== SAUSA300_0621, Manganese transport regulator in Staphylococcus aureus ==

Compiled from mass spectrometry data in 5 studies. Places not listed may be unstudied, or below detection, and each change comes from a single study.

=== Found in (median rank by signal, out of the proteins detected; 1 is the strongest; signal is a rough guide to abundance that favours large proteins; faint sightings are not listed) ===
• cultured cells — rank 780 of 1500 (5 studies, 700 to 870)

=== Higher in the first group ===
• 16 h vs 3 h of growth, in cells of Staphylococcus aureus USA300 LAC grown in TSB: 1.6x (n=4)

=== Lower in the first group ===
• 16 h vs 3 h of growth, in secreted proteins from Staphylococcus aureus USA300 LAC cultures grown in TSB: 2.4x (n=4)